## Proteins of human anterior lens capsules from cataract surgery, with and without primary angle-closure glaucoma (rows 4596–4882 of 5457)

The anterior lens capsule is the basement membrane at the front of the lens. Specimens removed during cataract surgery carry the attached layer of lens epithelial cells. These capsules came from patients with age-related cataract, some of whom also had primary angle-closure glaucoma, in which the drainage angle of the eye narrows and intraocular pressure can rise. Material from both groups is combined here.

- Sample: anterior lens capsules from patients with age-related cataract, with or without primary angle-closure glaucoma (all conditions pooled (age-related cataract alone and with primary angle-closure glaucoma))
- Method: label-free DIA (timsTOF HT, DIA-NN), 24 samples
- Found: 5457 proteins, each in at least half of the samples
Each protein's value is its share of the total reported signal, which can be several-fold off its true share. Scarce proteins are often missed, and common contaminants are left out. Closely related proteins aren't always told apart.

| gene | amount (ppm) | found in |
| --- | --- | --- |
| VWA1 | 9.8 | 23/24 |
| INPP4A | 9.8 | 21/24 |
| ARRB1 | 9.8 | 23/24 |
| CAPN7 | 9.8 | 24/24 |
| BUD31 | 9.8 | 23/24 |
| RELCH | 9.8 | 24/24 |
| NAGLU | 9.8 | 21/24 |
| CHMP4A | 9.8 | 20/24 |
| MAST4 | 9.8 | 13/24 |
| NFIC | 9.8 | 21/24 |
| COG6 | 9.8 | 21/24 |
| VPS37B | 9.8 | 22/24 |
| KANK1 | 9.8 | 16/24 |
| MSMO1 | 9.7 | 22/24 |
| SLC15A4 | 9.7 | 24/24 |
| ITPR3 | 9.7 | 17/24 |
| DDX20 | 9.7 | 19/24 |
| CLSTN1 | 9.7 | 22/24 |
| MTERF2 | 9.7 | 19/24 |
| MMRN2 | 9.7 | 23/24 |
| TXNRD3 | 9.7 | 23/24 |
| MTMR6 | 9.7 | 24/24 |
| PIK3CA | 9.6 | 21/24 |
| ARMH3 | 9.6 | 19/24 |
| POLR2G | 9.6 | 24/24 |
| RPAP3 | 9.6 | 24/24 |
| WNT5B | 9.6 | 21/24 |
| HID1 | 9.6 | 23/24 |
| ADAM17 | 9.6 | 24/24 |
| COG8 | 9.6 | 22/24 |
| MST1 | 9.6 | 17/24 |
| SLC34A2 | 9.6 | 18/24 |
| HACE1 | 9.6 | 24/24 |
| LMF1 | 9.6 | 24/24 |
| UAP1 | 9.6 | 19/24 |
| BORCS7 | 9.6 | 22/24 |
| Q6ZSR9 | 9.6 | 15/24 |
| RNASE1 | 9.5 | 18/24 |
| DDX18 | 9.5 | 20/24 |
| ADO | 9.5 | 22/24 |
| ELP5 | 9.5 | 15/24 |
| RRAD | 9.5 | 22/24 |
| PTPRM | 9.5 | 18/24 |
| PFDN1 | 9.5 | 21/24 |
| SYT3 | 9.5 | 15/24 |
| GBP1 | 9.5 | 21/24 |
| AZU1 | 9.5 | 19/24 |
| DPH5 | 9.4 | 22/24 |
| EP300 | 9.4 | 20/24 |
| SNED1 | 9.4 | 21/24 |
| SPTLC2 | 9.4 | 23/24 |
| BBS1 | 9.4 | 23/24 |
| PIGX | 9.4 | 22/24 |
| CASKIN2 | 9.4 | 22/24 |
| TRAPPC2/TRAPPC2B | 9.4 | 23/24 |
| CORO7 | 9.4 | 24/24 |
| IGLV1-51 | 9.4 | 13/24 |
| NUP188 | 9.4 | 21/24 |
| SENP3 | 9.4 | 19/24 |
| GLRX | 9.3 | 20/24 |
| CDC40 | 9.3 | 15/24 |
| INTS11 | 9.3 | 21/24 |
| RAB11FIP5 | 9.3 | 23/24 |
| CLN5 | 9.3 | 24/24 |
| TPBG | 9.3 | 23/24 |
| ARFRP1 | 9.3 | 22/24 |
| TMBIM6 | 9.3 | 24/24 |
| ARL6IP4 | 9.3 | 19/24 |
| ANAPC7 | 9.3 | 22/24 |
| TATDN3 | 9.3 | 18/24 |
| B4GALT4 | 9.3 | 21/24 |
| COA5 | 9.3 | 19/24 |
| SHROOM3 | 9.3 | 19/24 |
| SNCG | 9.2 | 23/24 |
| UBR1 | 9.2 | 22/24 |
| SERINC1 | 9.2 | 21/24 |
| FRMD4B | 9.2 | 23/24 |
| BCCIP | 9.2 | 19/24 |
| AK6 | 9.2 | 22/24 |
| MB21D2 | 9.2 | 23/24 |
| BNIP3L | 9.1 | 21/24 |
| SNX25 | 9.1 | 16/24 |
| RTN1 | 9.1 | 19/24 |
| FAM50A | 9.1 | 19/24 |
| CDKAL1 | 9.1 | 17/24 |
| NTMT1 | 9.1 | 19/24 |
| DIPK1B | 9.1 | 23/24 |
| PPP1R8 | 9.1 | 24/24 |
| MTMR2 | 9.1 | 20/24 |
| CFD | 9.1 | 17/24 |
| ASCC2 | 9.1 | 14/24 |
| GLMN | 9.1 | 18/24 |
| MFSD10 | 9.1 | 19/24 |
| CERT1 | 9.1 | 24/24 |
| AMZ2 | 9.1 | 22/24 |
| ELP4 | 9.1 | 20/24 |
| SRSF11 | 9 | 24/24 |
| NACC1 | 9 | 23/24 |
| CASTOR2 | 9 | 23/24 |
| FADS1 | 9 | 22/24 |
| MAP2 | 9 | 22/24 |
| ENPP5 | 9 | 24/24 |
| WDR41 | 9 | 20/24 |
| ITPR1 | 9 | 16/24 |
| DHX38 | 9 | 23/24 |
| TRABD | 9 | 13/24 |
| SLC35E1 | 9 | 19/24 |
| DNAJC9 | 9 | 23/24 |
| EXOSC2 | 9 | 24/24 |
| TRIM3 | 9 | 24/24 |
| ENOSF1 | 8.9 | 18/24 |
| SEC24A | 8.9 | 22/24 |
| TSR1 | 8.9 | 22/24 |
| CHRD | 8.9 | 21/24 |
| CLDN3 | 8.9 | 19/24 |
| TRIP4 | 8.9 | 17/24 |
| TRMT61A | 8.9 | 15/24 |
| PAPOLA | 8.9 | 24/24 |
| GSDMD | 8.9 | 21/24 |
| YDJC | 8.9 | 18/24 |
| LZTS3 | 8.8 | 12/24 |
| ALG13 | 8.8 | 20/24 |
| PIH1D1 | 8.8 | 20/24 |
| PTPN14 | 8.8 | 12/24 |
| ARHGEF11 | 8.8 | 17/24 |
| LAS1L | 8.8 | 24/24 |
| ARHGEF28 | 8.8 | 16/24 |
| HEATR5A | 8.8 | 23/24 |
| GEMIN4 | 8.8 | 24/24 |
| CPOX | 8.8 | 23/24 |
| NCCRP1 | 8.8 | 13/24 |
| ALKBH5 | 8.8 | 24/24 |
| MSI1 | 8.8 | 23/24 |
| RPS6KA5 | 8.8 | 21/24 |
| SOWAHC | 8.8 | 22/24 |
| TUT4 | 8.8 | 12/24 |
| OLFM3 | 8.7 | 19/24 |
| GAS2L1 | 8.7 | 17/24 |
| ILKAP | 8.7 | 23/24 |
| BCHE | 8.7 | 20/24 |
| SLC25A22 | 8.7 | 20/24 |
| ATP7A | 8.7 | 16/24 |
| SLC12A9 | 8.7 | 20/24 |
| LIMK2 | 8.7 | 24/24 |
| CNTNAP3 | 8.7 | 20/24 |
| MYH2 | 8.7 | 15/24 |
| PLCL1 | 8.6 | 18/24 |
| JAM2 | 8.6 | 19/24 |
| NCBP2 | 8.6 | 21/24 |
| CLPP | 8.6 | 20/24 |
| ARHGAP18 | 8.6 | 21/24 |
| SLC7A6OS | 8.6 | 19/24 |
| DCK | 8.6 | 24/24 |
| GNL3 | 8.6 | 22/24 |
| FARP1 | 8.5 | 15/24 |
| POLR3C | 8.5 | 16/24 |
| ERCC3 | 8.5 | 23/24 |
| ATXN7L3B | 8.5 | 20/24 |
| MTFP1 | 8.5 | 21/24 |
| CNOT7 | 8.5 | 21/24 |
| ITGA2B | 8.5 | 17/24 |
| PWP2 | 8.5 | 21/24 |
| CA4 | 8.5 | 17/24 |
| ALG3 | 8.5 | 23/24 |
| CNOT3 | 8.5 | 18/24 |
| KYAT1 | 8.5 | 24/24 |
| RFC4 | 8.5 | 24/24 |
| ADPRH | 8.5 | 22/24 |
| PTPRJ | 8.5 | 19/24 |
| POMGNT1 | 8.5 | 15/24 |
| IFIT1 | 8.4 | 23/24 |
| SLC1A2 | 8.4 | 15/24 |
| NFYC | 8.4 | 21/24 |
| CERS5 | 8.4 | 19/24 |
| ARHGAP12 | 8.4 | 24/24 |
| DMAP1 | 8.4 | 22/24 |
| MROH1 | 8.4 | 24/24 |
| DPYSL4 | 8.4 | 19/24 |
| GDAP2 | 8.4 | 23/24 |
| RFC3 | 8.4 | 22/24 |
| BCAR1 | 8.4 | 23/24 |
| DDX19B | 8.4 | 21/24 |
| AGFG2 | 8.4 | 22/24 |
| UBE4B | 8.4 | 18/24 |
| DPY19L3 | 8.4 | 24/24 |
| ZHX2 | 8.4 | 23/24 |
| SUDS3 | 8.3 | 19/24 |
| SPAST | 8.3 | 18/24 |
| ZNRD2 | 8.3 | 15/24 |
| WARS2 | 8.3 | 17/24 |
| PRKG1 | 8.3 | 16/24 |
| TPPP | 8.3 | 18/24 |
| SHISA4 | 8.3 | 19/24 |
| FOXRED1 | 8.3 | 16/24 |
| LYRM9 | 8.3 | 18/24 |
| GDF15 | 8.3 | 23/24 |
| ARHGAP22 | 8.3 | 15/24 |
| BORCS5 | 8.3 | 24/24 |
| RDH10 | 8.3 | 18/24 |
| ANAPC1 | 8.3 | 20/24 |
| TMPPE | 8.3 | 21/24 |
| ATG16L1 | 8.2 | 19/24 |
| ZFYVE19 | 8.2 | 12/24 |
| ADH1C | 8.2 | 16/24 |
| PPP6R1 | 8.2 | 24/24 |
| PHKG1 | 8.2 | 19/24 |
| DOLK | 8.2 | 22/24 |
| AAR2 | 8.2 | 14/24 |
| STK11IP | 8.2 | 24/24 |
| IGKV1-16 | 8.2 | 15/24 |
| PRUNE2 | 8.2 | 15/24 |
| NAA20 | 8.2 | 22/24 |
| MRPL12 | 8.2 | 24/24 |
| RPRD2 | 8.1 | 21/24 |
| OBSCN | 8.1 | 18/24 |
| ACOT8 | 8.1 | 22/24 |
| TRIQK | 8.1 | 15/24 |
| VIRMA | 8.1 | 24/24 |
| AP5B1 | 8.1 | 22/24 |
| DIDO1 | 8.1 | 22/24 |
| ATG5 | 8.1 | 21/24 |
| PPIP5K1 | 8.1 | 20/24 |
| THEM4 | 8.1 | 20/24 |
| BAK1 | 8.1 | 21/24 |
| PTGR3 | 8.1 | 23/24 |
| SRPX | 8.1 | 18/24 |
| EMG1 | 8 | 23/24 |
| SDHAF4 | 8 | 20/24 |
| SCYL3 | 8 | 21/24 |
| METTL13 | 8 | 22/24 |
| GPAT4 | 8 | 18/24 |
| TBC1D10B | 8 | 20/24 |
| CRLF3 | 8 | 16/24 |
| TP53BP2 | 8 | 23/24 |
| PLXNB1 | 8 | 19/24 |
| TMEM223 | 8 | 20/24 |
| ITGB3 | 8 | 14/24 |
| LOXL1 | 8 | 20/24 |
| NR3C1 | 8 | 15/24 |
| GLIPR2 | 8 | 19/24 |
| LEMD3 | 7.9 | 15/24 |
| PIPOX | 7.9 | 18/24 |
| ANKHD1 | 7.9 | 19/24 |
| MRPL20 | 7.9 | 18/24 |
| ANGPTL7 | 7.9 | 18/24 |
| NYX | 7.9 | 16/24 |
| SAP30BP | 7.8 | 23/24 |
| INPP5F | 7.8 | 19/24 |
| AKT3 | 7.8 | 15/24 |
| KLC3 | 7.8 | 20/24 |
| SMARCB1 | 7.8 | 22/24 |
| CTSC | 7.8 | 23/24 |
| REPS1 | 7.8 | 22/24 |
| NEFH | 7.8 | 15/24 |
| FAM98C | 7.8 | 18/24 |
| SHB | 7.8 | 20/24 |
| HSPA4L | 7.7 | 19/24 |
| NUP58 | 7.7 | 23/24 |
| DNAJC2 | 7.7 | 21/24 |
| DNAAF5 | 7.7 | 22/24 |
| RAB3B | 7.7 | 15/24 |
| MDK | 7.7 | 16/24 |
| IGFBP3 | 7.7 | 16/24 |
| MUL1 | 7.7 | 18/24 |
| NUDT1 | 7.7 | 22/24 |
| IKBIP | 7.7 | 23/24 |
| FER | 7.7 | 22/24 |
| MMAA | 7.7 | 21/24 |
| A2ML1 | 7.7 | 14/24 |
| PHIP | 7.7 | 23/24 |
| FAM210B | 7.7 | 17/24 |
| WIPI1 | 7.7 | 18/24 |
| OCIAD2 | 7.7 | 19/24 |
| IGHV3-38 | 7.6 | 20/24 |
| TRRAP | 7.6 | 22/24 |
| BLOC1S4 | 7.6 | 17/24 |
| IP6K1 | 7.6 | 23/24 |
| DDX47 | 7.6 | 22/24 |
| PCID2 | 7.6 | 18/24 |
| SYAP1 | 7.6 | 17/24 |
| TELO2 | 7.5 | 16/24 |
| NEO1 | 7.5 | 19/24 |
| SH3GL2 | 7.5 | 18/24 |
| AGPAT4 | 7.5 | 23/24 |
| SUPT4H1 | 7.5 | 19/24 |
| PHF6 | 7.5 | 20/24 |
| THBS4 | 7.5 | 17/24 |